# PC 33:0

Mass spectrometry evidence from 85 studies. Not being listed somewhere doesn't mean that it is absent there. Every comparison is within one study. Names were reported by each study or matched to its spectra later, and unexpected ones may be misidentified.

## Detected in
- blood plasma (Homo sapiens)  11 studies
- liver (Mus musculus)  5 studies
- blood plasma (Mus musculus)  5 studies
- blood serum (Homo sapiens)  3 studies
- kidney (Mus musculus)  3 studies
- skeletal muscle (Mus musculus)  3 studies
- sciatic nerve (Mus musculus)  3 studies
- Huh-7 Lok cells (Homo sapiens)  2 studies
- ear skin (Mus musculus)  2 studies
- feces (Mus musculus)  2 studies
- peritoneal macrophages (Mus musculus)  2 studies
- bone marrow-derived macrophages (Mus musculus)  2 studies
- retina (Mus musculus)  2 studies
- heart (Mus musculus)  2 studies
- cerebral cortex (Mus musculus)  2 studies
- lung airways (Mus musculus)  2 studies
- lung (Mus musculus)  2 studies
- blood plasma (Rattus norvegicus)  2 studies
- eggs (Aedes albopictus)  1 study
- bulb (Allium sativum)  1 study
- blood plasma (Bos taurus)  1 study
- uterine flush (Bos taurus)  1 study
- follicular fluid (Bos taurus)  1 study
- duodenum (Canis lupus familiaris)  1 study
- ileum (Canis lupus familiaris)  1 study
- skeletal muscle (Danio rerio)  1 study
- head (Drosophila melanogaster)  1 study
- fruit (Fragaria x ananassa)  1 study
- SKOV3IP1 cells (Homo sapiens)  1 study
- bronchoalveolar lavage fluid (Homo sapiens)  1 study
- Huh7 cells (Homo sapiens)  1 study
- subcutaneous adipose tissue (Homo sapiens)  1 study
- K562 cells (Homo sapiens)  1 study
- iPSC-derived cardiomyocytes (Homo sapiens)  1 study
- CD4+ T cells (Homo sapiens)  1 study
- breast milk (Homo sapiens)  1 study
- jejunum lumen (Homo sapiens)  1 study
- liver (Homo sapiens)  1 study
- prostate (Homo sapiens)  1 study
- 22Rv1 cells (Homo sapiens)  1 study
- HCT116 cells (Homo sapiens)  1 study
- umbilical cord blood plasma (Homo sapiens)  1 study
- cord blood plasma (Homo sapiens)  1 study
- HepG2 cells (Homo sapiens)  1 study
- prostate cell lines (Homo sapiens)  1 study
- stool (Homo sapiens)  1 study
- superior frontal grey matter (Homo sapiens)  1 study
- superior frontal white matter (Homo sapiens)  1 study
- superior parietal grey matter (Homo sapiens)  1 study
- superior parietal white matter (Homo sapiens)  1 study
- A375 cells (Homo sapiens)  1 study
- MIA PaCa-2 cells (Homo sapiens)  1 study
- frontal cortex (Homo sapiens)  1 study
- HT-1080 cells (Homo sapiens)  1 study
- white adipose tissue (Homo sapiens)  1 study
- A549 cells (Homo sapiens)  1 study
- brain (Mesocricetus auratus)  1 study
- juvenile whole animal (Metacarcinus magister)  1 study
- adrenal gland (Mus musculus)  1 study
- brain (Mus musculus)  1 study
- brown adipose tissue (Mus musculus)  1 study
- eye (Mus musculus)  1 study
- small intestine (Mus musculus)  1 study
- testis (Mus musculus)  1 study
- white adipose tissue (Mus musculus)  1 study
- cecal contents (Mus musculus)  1 study
- dorsal root ganglion (Mus musculus)  1 study
- epididymal adipose tissue (Mus musculus)  1 study
- C2C12 cells (Mus musculus)  1 study
- blood serum (Mus musculus)  1 study
- blood serum (Mus musculus with Toxoplasma gondii)  1 study
- lung (Mus musculus with Mycobacterium tuberculosis)  1 study
- heart ventricle (Mus musculus)  1 study
- CD8+ T cells (Mus musculus)  1 study
- mPDAC1 cells (Mus musculus)  1 study
- pancreatic tumor cancer cells (Mus musculus)  1 study
- pancreatic cancer cells (Mus musculus)  1 study
- leaf (Ocimum basilicum)  1 study
- supraspinatus muscle (Rattus norvegicus)  1 study
- distal colon (Rattus norvegicus)  1 study
- colon (Rattus norvegicus)  1 study
- intestinal neoplasm (Rattus norvegicus)  1 study
- blood serum (Rattus norvegicus)  1 study
- hippocampus (Rattus norvegicus)  1 study
- gastrocnemius muscle (Rattus norvegicus)  1 study
- heart (Rattus norvegicus)  1 study
- kidney (Rattus norvegicus)  1 study
- lung (Rattus norvegicus)  1 study
- liver (Rattus norvegicus)  1 study

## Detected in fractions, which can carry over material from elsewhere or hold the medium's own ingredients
- blood plasma, HDL (Homo sapiens)  1 study
- skeletal muscle, mitochondria (Homo sapiens)  1 study
- frontal cortex, extracellular vesicles (Homo sapiens)  1 study
- endothelial cells, extracellular vesicles (Mus musculus)  1 study
- gastrocnemius muscle, mitochondria (Rattus norvegicus)  1 study
- kidney cortex, mitochondria (Rattus norvegicus)  1 study

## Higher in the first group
- human HCT 116 colon carcinoma cells; outer layer of 3D spheroid vs 2D monolayer: 1.6× (n=4)
- left ventricle heart tissue of mice; infarct region 24 h after ischemia/reperfusion vs sham control: 1.7× (n=6)
- left ventricle heart tissue of mice; infarct region 3 days after ischemia/reperfusion vs sham control: 1.9× (n=6)
- left ventricle heart tissue of mice; border region 3 days after ischemia/reperfusion vs sham control: 2× (n=6)
- liver of male C57BL/6J mice; aged (112 weeks) vs young (8 weeks): 1.7× (n=5)
- liver of adult male C57BL/6J mice; high fat diet vs low fat diet, both with vehicle: 1.6× (n=12)
- KrasG12D; Trp53-null mouse pancreatic ductal adenocarcinoma cells (mPDAC1) cultured in TIFM supplemented with 1.149 mM arginine vs KrasG12D; Trp53-null mouse pancreatic ductal adenocarcinoma cells (mPDAC1) cultured in TIFM; arginine supplementation (1.149 mM) vs none, in TIFM with lipid-replete serum: 3× (n=3)
- white adipose tissue of adult male F344 rats; 8 weeks of endurance training vs sedentary control: 2× (n=5)

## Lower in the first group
- blood plasma of 26-week-old female mice; alkylglycerol diet vs standard chow, in dilated cardiomyopathy: 2.8× (n=7)
- blood plasma of 26-week-old female mice; alkylglycerol diet vs standard chow, in non-transgenic mice: 2.8× (n=11)
- blood plasma of 26-week-old male mice; alkylglycerol diet vs standard chow, in dilated cardiomyopathy: 1.8× (n=8)
- breast milk of lactating women; 3 months after delivery vs at delivery: 2.3× (n=44)
- activated OT-I CD8+ T cells from mice expanded in culture; phosphoethanolamine (5 days) vs control medium: 1.7× (n=5)
- cerebral cortex of male C57BL/6J mice; aged (112 weeks) vs young (8 weeks): 1.7× (n=5)
- ventricles of 26-week-old female mice; alkylglycerol diet vs standard chow, in dilated cardiomyopathy: 1.5× (n=7)

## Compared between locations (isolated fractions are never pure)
- Mus musculus; bone marrow-derived macrophages vs resident peritoneal macrophages: 2.5× higher (n=6)
- left ventricle heart tissue of mice; infarct vs remote region 3 days after ischemia/reperfusion: 1.8× higher (n=6)